**Mus musculus Rbm7 (RNA-binding protein 7) [Q9CQT2]**

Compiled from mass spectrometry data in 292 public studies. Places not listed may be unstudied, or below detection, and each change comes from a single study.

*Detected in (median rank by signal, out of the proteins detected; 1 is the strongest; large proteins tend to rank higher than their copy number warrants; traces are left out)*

- CGR8 cells	no. 1000 of 6000 (1 study)
- hepatoma cells	no. 1500 of 8600 (1 study)
- IMG microglial cells	no. 1500 of 7700 (2 studies, 1200 to 1800)
- activated CD4+ T cells	no. 1300 of 4600 (2 studies, 1200 to 1300)
- GT1-7 cells	no. 1300 of 4200 (1 study)
- intestinal crypts	no. 1300 of 4100 (1 study)
- kidney medullary cells	no. 1400 of 4200 (1 study)
- naive CD4+ T cells	no. 1400 of 4200 (2 studies)
- BMA3.1A7 cells	no. 1600 of 5500 (1 study)
- spinal cord neural stem cells	no. 1700 of 5400 (1 study)
- CD8+ T cells	no. 1900 of 6600 (13 studies, middle half 1800 to 2300)
- Th17 cells	no. 1800 of 6000 (1 study)
- CD4+ T cells	no. 2000 of 7100 (7 studies, 1300 to 3200)
- J774A.1 cells	no. 1900 of 5900 (1 study)
- pancreatic cancer cells	no. 2200 of 7100 (1 study)
- BV-2 cells	no. 2000 of 6200 (3 studies, 1900 to 3900)
- spermatogonia	no. 2200 of 5900 (2 studies, 1800 to 2500)
- activated B cells	no. 2500 of 7800 (2 studies, 2300 to 2600)
- pancreatic epithelial cells	no. 2100 of 5400 (1 study)
- MEF cells	no. 2000 of 5100 (1 study)
- activated splenocytes	no. 2100 of 5000 (1 study)
- lymph node T cells	no. 2400 of 7000 (1 study)
- small cell lung cancer cells	no. 2200 of 5700 (1 study)
- spermatocytes	no. 2500 of 7000 (1 study)
- immortalized bone marrow-derived macrophages	no. 2000 of 4800 (4 studies, 1400 to 3000)
- Hoxb8 progenitor cells	no. 2100 of 4800 (1 study)
- Hoxb8-derived neutrophils	no. 1900 of 3900 (1 study)
- thymus	no. 2700 of 7900 (2 studies)
- RAW264.7 cells	no. 2200 of 5100 (4 studies, 1400 to 2700)
- pluripotent stem cells	no. 2600 of 7000 (1 study)
- AML cells	no. 2300 of 5600 (1 study)
- LM3 cells	no. 2400 of 5800 (1 study)
- inhibitory forebrain neurons	no. 1900 of 3800 (1 study)
- neuroblastoma tumor	no. 2900 of 8200 (2 studies, 2600 to 3200)
- fetal liver HSPCs	no. 2000 of 3800 (1 study)
- microglia	no. 2500 of 6300 (7 studies, 2300 to 4600)
- mIMCD-3 cells	no. 2300 of 5100 (2 studies, 2200 to 2400)
- T cells	no. 2700 of 6800 (2 studies, 2200 to 3200)
- somites	no. 2900 of 7500 (1 study)
- glomerulus	no. 2600 of 6300 (3 studies, 2600 to 4000)
- pancreatic cancer organoids	no. 2400 of 5100 (1 study)
- bone marrow neutrophils	no. 2000 of 3400 (1 study)
- Neuro-2a cells	no. 2900 of 7200 (2 studies, 2600 to 3200)
- cytotoxic T cells	no. 2700 of 6600 (5 studies, 2300 to 3800)
- embryonic stem cells	no. 2400 of 5000 (25 studies, middle half 1800 to 2700)
- Hoxb8-derived macrophages	no. 2500 of 5100 (2 studies, 2200 to 2700)
- posterior presomitic mesoderm	no. 2900 of 7400 (1 study)
- femur	no. 2700 of 6200 (1 study)
- neocortex	no. 2500 of 5100 (1 study)
- blood progenitor cells	no. 3200 of 8300 (1 study)
- naive CD8+ T cells	no. 2400 of 4700 (2 studies, 1900 to 2900)
- bone marrow inflammatory monocytes	no. 2900 of 6700 (1 study)
- retinal progenitor cells	no. 2400 of 4700 (1 study)
- embryonic fibroblasts	no. 2800 of 6400 (17 studies, middle half 2600 to 4000)
- iKras PDAC cells	no. 2600 of 5100 (1 study)
- bEnd.3 cells	no. 2700 of 5600 (1 study)
- muscle stem cells	no. 2800 of 5900 (2 studies, 2700 to 2800)
- B cells	no. 2800 of 6000 (3 studies, 2300 to 3400)
- round spermatids	no. 3000 of 7000 (1 study)
- anterior presomitic mesoderm	no. 3100 of 7500 (1 study)
- Th2 cells	no. 3100 of 7200 (2 studies, 3000 to 3100)
- gastruloids	no. 2600 of 5000 (1 study)
- embryo	no. 2800 of 5700 (1 study)
- preMegE bone marrow progenitors	no. 2400 of 4200 (1 study)
- preCFU-E bone marrow progenitors	no. 2500 of 4400 (1 study)
- neural stem cells	no. 2300 of 4000 (3 studies, 1300 to 4800)
- primary myoblasts	no. 2600 of 5000 (2 studies, 2100 to 3100)
- bone marrow-derived macrophages	no. 3000 of 6200 (7 studies, 1800 to 4300)
- spinal cord stem cell cultures	no. 2600 of 4900 (1 study)
- lung neutrophils	no. 2300 of 3800 (1 study)
- γδT17 cells	no. 3000 of 6100 (1 study)
- pelvis	no. 3000 of 6100 (1 study)
- colon epithelium (Mus musculus with Citrobacter rodentium)	no. 3000 of 6300 (1 study)
- retina	no. 2900 of 5900 (6 studies, 1900 to 3500)
- paw skin	no. 3200 of 6900 (2 studies)
- ML-1 cells	no. 3200 of 7000 (1 study)
- intestine	no. 3400 of 7600 (3 studies, 3000 to 4400)
- fibroblasts	no. 3100 of 6400 (2 studies, 2400 to 3900)
- neural retina	no. 3100 of 6200 (2 studies, 2500 to 3700)
- CLU177 cells	no. 2500 of 4100 (1 study)
- ovary	no. 3300 of 6900 (2 studies, 2900 to 3700)
- intestinal epithelial cells	no. 3400 of 7300 (1 study)
- LLC cells	no. 2900 of 5500 (1 study)
- Hepa 1-6 cells	no. 3100 of 6100 (2 studies, 1700 to 4600)
- bone marrow monocytes	no. 2600 of 4100 (1 study)
- bone marrow pro/pre-B cells	no. 2600 of 4200 (1 study)
- forearm bone	no. 3200 of 6400 (1 study)
- spleen	no. 3600 of 7800 (8 studies, middle half 2900 to 4300)
- embryonic cerebral cortex	no. 3200 of 6200 (2 studies)
- head	no. 3100 of 5800 (1 study)
- B16 cells	no. 3000 of 5600 (1 study)
- colon epithelial cells	no. 3400 of 6800 (3 studies, 3200 to 4700)
- MutuDC cells	no. 3300 of 6400 (1 study)
- lung tumor	no. 2800 of 4400 (1 study)
- spleen B cells	no. 3200 of 5900 (2 studies)
- heart	no. 3200 of 6000 (2 studies, 2500 to 4000)
- natural killer cells	no. 2900 of 4600 (1 study)
- glomeruli	no. 4100 of 9700 (1 study)
- podocytes	no. 3600 of 7400 (1 study)
- MH22a cells	no. 3400 of 6300 (1 study)
- testis	no. 3900 of 8400 (5 studies, 3300 to 6900)
- large intestine	no. 3600 of 7300 (1 study)
- blastocyst	no. 2800 of 4400 (3 studies, 2000 to 3300)
- immortalized macrophages	no. 3000 of 4900 (1 study)
- Paneth cells (Mus musculus with Salmonella enterica)	no. 2900 of 4600 (1 study)
- cecum	no. 2800 of 4200 (1 study)
- liver sinusoidal endothelial cells	no. 3600 of 6500 (1 study)
- Paneth cells	no. 3000 of 4600 (1 study)
- NIH-3T3 cells	no. 3600 of 6800 (3 studies, 2700 to 4000)
- small intestine	no. 3200 of 5200 (1 study)
- brain endothelial cells	no. 3800 of 7200 (1 study)
- Ba/F3 cells	no. 3300 of 5300 (2 studies, 3100 to 3400)
- C2C12 cells	no. 3500 of 6100 (2 studies, 3300 to 3700)
- colon	no. 4300 of 8800 (3 studies, 3800 to 4700)
- forebrain excitatory neurons	no. 3100 of 4700 (1 study)
- cultured microglia	no. 3900 of 7000 (1 study)
- peritoneal exudate cells	no. 3200 of 4700 (1 study)
- pancreas	no. 4100 of 7400 (2 studies, 3700 to 4400)
- B16-F10 cells	no. 4100 of 7400 (1 study)
- cancer-associated fibroblasts	no. 3500 of 5500 (1 study)
- hepatocytes	no. 3900 of 6600 (3 studies, 2600 to 3900)
- kidney	no. 3900 of 6800 (7 studies, 2100 to 6400)
- embryo head	no. 4100 of 7400 (1 study)
- stomach	no. 4200 of 7700 (3 studies, 3800 to 4200)
- hematopoietic progenitor cells	no. 3900 of 6600 (1 study)
- lung	no. 3900 of 6400 (10 studies, middle half 3200 to 4300)
- mast cells	no. 4000 of 6600 (1 study)
- blood myeloid cells	no. 3800 of 6000 (1 study)
- spinal cord macrophages	no. 4600 of 8400 (1 study)
- astrocytes	no. 4100 of 6800 (2 studies, 3200 to 5100)
- peritoneal macrophages	no. 4100 of 6800 (1 study)
- E0771 cells	no. 3900 of 6000 (1 study)
- kidney glomerulus	no. 4900 of 8800 (1 study)
- liver	no. 4400 of 6900 (20 studies, middle half 3900 to 4500)
- MIN6 cells	no. 4800 of 8300 (1 study)
- brain	no. 4700 of 7800 (3 studies, 4500 to 7100)
- cardiac outflow tract	no. 4300 of 6200 (1 study)
- cerebellum	no. 4600 of 6800 (2 studies, 4500 to 4800)
- subcutaneous adipose tissue	no. 5400 of 8700 (1 study)
- visceral adipose tissue	no. 5500 of 8700 (1 study)
- gonadal white adipocytes	no. 5200 of 7600 (1 study)
- brown adipose tissue	no. 5300 of 7900 (1 study)
- hippocampus	no. 5600 of 8400 (1 study)
- striatum	no. 6100 of 8800 (1 study)

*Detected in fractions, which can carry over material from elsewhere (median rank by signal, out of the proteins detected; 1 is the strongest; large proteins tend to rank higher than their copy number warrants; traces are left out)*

- Engelbreth-Holm-Swarm sarcoma, extracellular matrix	no. 410 of 1600 (1 study)
- embryonic fibroblasts, chromatin gradient fraction 2	no. 490 of 1900 (1 study)
- C2C12 cells, nucleus	no. 910 of 5800 (1 study)
- bone marrow-derived dendritic cells, phagosomes	no. 640 of 2300 (1 study)
- RAW264.7 cells, phagosomes	no. 830 of 2800 (1 study)
- embryonic stem cells, chromatin	no. 1000 of 3500 (3 studies, 450 to 1500)
- pluripotent stem cells, chromatin	no. 1300 of 5600 (1 study)
- embryonic stem cells, nuclear extract	no. 1100 of 3800 (1 study)
- embryonic stem cells, nucleus	no. 1600 of 6700 (1 study)
- bone marrow, membranes	no. 2300 of 8500 (1 study)
- bone marrow, cytoplasm	no. 2300 of 8000 (1 study)

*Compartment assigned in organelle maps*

- nucleus, non-chromatin	E14TG2a cells
- cytoplasm (UniProt gives nucleus and nucleoplasm)	liver

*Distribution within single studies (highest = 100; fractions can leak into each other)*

- microglia 100, BV-2 cells 36, cultured microglia 27
- paw skin 100, sciatic nerve 45, dorsal root ganglion 23
- fractions of neural stem cells: nucleus 100, cytosol 36, whole 35

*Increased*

- 4F mini-oocytes (day 21) vs in vivo fully grown oocytes [oocyte-like cells (mini-oocytes) induced in culture from mouse embryonic stem cells vs fully grown oocytes collected from ovaries of mice]: 2.6x (n=3)
- 8F mini-oocytes (day 21) vs in vivo fully grown oocytes [oocyte-like cells (mini-oocytes) induced in culture from mouse embryonic stem cells vs fully grown oocytes collected from ovaries of mice]: 2.6x (n=3)
- Pkp2 conditional knockout vs control [right ventricle of mice]: 1.4x (n=5)
- round spermatids vs late diplotene spermatocytes [sorted male germ cells from mouse testis]: 2.7x (n=3)

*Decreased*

- Compound 27 Elovl1 inhibitor (5 days) vs vehicle [cytoplasmic fraction of bone marrow cells from INR leukemic mice co-cultured with bone marrow endothelial cells]: 1.5x (n=3)
- Compound 27 Elovl1 inhibitor (7 days) vs vehicle [membrane fraction of bone marrow cells from INR leukemic mice co-cultured with bone marrow endothelial cells]: 2.6x (n=3)
- Pam3CSK4 (100 ng/mL, 6 h) vs untreated [immortalized bone-marrow-derived macrophages from mice]: 2.8x (n=3)
- transfected Kdo2-lipid A (1 ng/mL, 24 h) vs untreated [immortalized bone-marrow-derived macrophages from mice]: 2.5x (n=3)
- Pam3CSK4 priming then transfected Kdo2-lipid A vs untreated [immortalized bone-marrow-derived macrophages from mice]: 2.2x (n=3)
- 4 weeks vs 1 week of age [kidney of C57BL/6J mice]: 1.7x (n=10)
- Slc6a6 (TauT) knockout vs wild type [Lin-negative leukemia stem cells sorted from spleens of leukemic mice]: 1.5x (n=5)
- dietary restriction vs ad libitum feeding [Lgr5-high intestinal stem cells sorted from small intestinal crypts of old mice]: 4.9x (n=4)
- Cln3Δex7/8 homozygous vs control, at 12 months of age [acutely isolated (CD11b MACS) microglia from mice]: 1.6x (n=4)
- IFN-γ activation vs resting [phagosomes isolated from RAW264.7 mouse macrophages]: 1.9x (n=3)
- Mov10l1 conditional knockout vs littermate control [testes of adult mice]: 1.6x (n=5)

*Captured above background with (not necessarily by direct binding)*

- UV cross-linked vs non-cross-linked, R6/2 model [RNA-bound peptides from brain cells of 12-week-old wild-type and R6/2 Huntington's disease model mice]: quantified only in HD UV (n=5)
- C15-TurboID proximity labeling vs 802-TurboID control [streptavidin pull-downs from mouse cells expressing ectromelia virus C15 protein constructs]: 2.2x (n=5)
- SPIC-GFP pull-down vs wild-type control pull-down, 2i inhibitors and LIF for 3 days [anti-GFP pull-downs from nuclear extracts of mouse E14 embryonic stem cells]: 4x (n=3)
- mTurbo-RBM7 (10 min biotin) vs untagged cells (10 min biotin) [streptavidin pull-downs from mouse embryonic stem cells]: 540x (n=3)
- BRD2 (anti-mAID) pull-down vs IgG control [anti-mAID pull-downs from nuclear extracts of mouse embryonic stem cells with endogenous BRD2-mAID-V5]: quantified only in BRD2 pull-down (n=3)
- wild-type SFPQ pull-down vs empty vector [co-immunoprecipitations from mouse N2A cells expressing HA-tagged human SFPQ variants or empty vector]: 2.9x (n=4)
- altSFPQ pull-down vs empty vector [co-immunoprecipitations from mouse N2A cells expressing HA-tagged human SFPQ variants or empty vector]: 2.8x (n=4)

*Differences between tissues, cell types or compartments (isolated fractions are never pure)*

- kidney vs liver, ZT4 [Mus musculus nuclear extract]: 1.7x higher (n=3)
- nucleus vs whole cell input [mouse neural stem cells]: 2.7x higher (n=4)
- nucleus vs cytosol [mouse neural stem cells]: 2.4x higher (n=4)
- outer nuclear layer vs photoreceptor segments, in control mice [Mus musculus]: 2.7x higher (n=6)

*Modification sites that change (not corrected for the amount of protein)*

- S125 phosphorylation (Q9CQT2): insulin (100 nM, 10 min) vs no insulin, in MPQ-treated cells [mouse 3T3-L1 adipocytes differentiated in culture]: 2.2x higher (n=4)
- S125 phosphorylation (Q9CQT2): EPO vs untreated, wild-type JAK2 [mouse Ba/F3 pro-B cells expressing JAK2]: 2.1x higher (n=4)
- S125 phosphorylation (Q9CQT2): ruxolitinib and EPO vs EPO alone, wild-type JAK2 [mouse Ba/F3 pro-B cells expressing JAK2]: quantified only in WT EPO (n=4)
- S125 phosphorylation (Q9CQT2): 72 h of epiblast-like cell induction vs untreated [mouse embryonic stem cells (E14TG2a) differentiated towards epiblast-like cells]: 2.4x lower (n=4)
- S125 phosphorylation (Q9CQT2): etoposide (0.5 µM, 4 h) vs untreated [mouse embryonic stem cells grown in SILAC medium]: 2x lower (n=2)
- S125 phosphorylation (Q9CQT2): p38a deletion (4-hydroxytamoxifen) vs ethanol vehicle [mouse mammary tumour cells with a conditional p38a (Mapk14) allele, SILAC-labelled cultures, phosphopeptide-enriched]: 1.6x higher (n=7)
- S136 phosphorylation (Q9CQT2): BCNU and auranofin (2 h) vs untreated, both without insulin [3T3-L1 adipocytes differentiated in culture from fibroblasts]: 4.8x higher (n=4)
- S136 phosphorylation (Q9CQT2): BCNU and auranofin (2 h) vs untreated, both stimulated with insulin [3T3-L1 adipocytes differentiated in culture from fibroblasts]: 2.8x higher (n=4)
- S136 phosphorylation (Q9CQT2): insulin (100 nM, 10 min) vs no insulin, in MPQ-treated cells [mouse 3T3-L1 adipocytes differentiated in culture]: 2x higher (n=4)
- S136 phosphorylation (Q9CQT2): chronic insulin vs untreated, both insulin-stimulated [mouse 3T3-L1 adipocytes differentiated in culture]: 1.9x lower (n=4)
- S136 phosphorylation (Q9CQT2): antimycin A vs untreated, both insulin-stimulated [mouse 3T3-L1 adipocytes differentiated in culture]: 1.7x higher (n=4)
- S136 phosphorylation (Q9CQT2): antimycin A vs untreated, both unstimulated [mouse 3T3-L1 adipocytes differentiated in culture]: 1.8x higher (n=4)
- S136 phosphorylation (Q9CQT2): ruxolitinib and EPO vs EPO alone, wild-type JAK2 [mouse Ba/F3 pro-B cells expressing JAK2]: 3.1x lower (n=4)
- S136 phosphorylation (Q9CQT2): Ybx1 shRNA knockdown vs non-targeting shRNA [mouse Ba/F3 pro-B cells expressing JAK2 V617F]: 1.9x lower (n=4)
- S136 phosphorylation (Q9CQT2): HBSS starvation (1 h) vs fed DMEM, in ULK1-re-expressing cells [ULK1/ULK2 double knockout mouse embryonic fibroblasts]: 1.8x lower (n=5)
- S136 phosphorylation (Q9CQT2): etoposide (0.5 µM, 4 h) vs untreated [mouse embryonic stem cells grown in SILAC medium]: 3.7x higher (n=2)
- S136 phosphorylation (Q9CQT2): 11,12-EET vs DMSO vehicle, 5 min [mouse Hepa 1-6 hepatoma cells]: 52x higher (n=4)
- S136 phosphorylation (Q9CQT2): long-acting glucagon analogue vs vehicle, wild type on high-fat diet [liver of mice]: 5x lower (n=4)
- S136 phosphorylation (Q9CQT2): p38a deletion (4-hydroxytamoxifen) vs ethanol vehicle [mouse mammary tumour cells with a conditional p38a (Mapk14) allele, SILAC-labelled cultures, phosphopeptide-enriched]: 3.8x lower (n=7)
- S137 phosphorylation (Q9CQT2): etoposide (0.5 µM, 4 h) vs untreated [mouse embryonic stem cells grown in SILAC medium]: 8.3x lower (n=2)
- S162 and/or S171 phosphorylation (Q9CQT2): etoposide (0.5 µM, 4 h) vs untreated [mouse embryonic stem cells grown in SILAC medium]: 3.2x lower (n=2)
- S203 phosphorylation (Q9CQT2): ruxolitinib and EPO vs EPO alone, wild-type JAK2 [mouse Ba/F3 pro-B cells expressing JAK2]: 6.4x lower (n=4)
- S203 phosphorylation (Q9CQT2): HBSS starvation (1 h) vs fed DMEM, in ULK1-re-expressing cells [ULK1/ULK2 double knockout mouse embryonic fibroblasts]: 1.8x lower (n=5)
- S203 phosphorylation (Q9CQT2): 32 °C vs 37 °C, both in 350 mOsm/l medium [quiescent primary lung fibroblasts from mice, grown to confluence in culture]: 2.4x lower (n=2)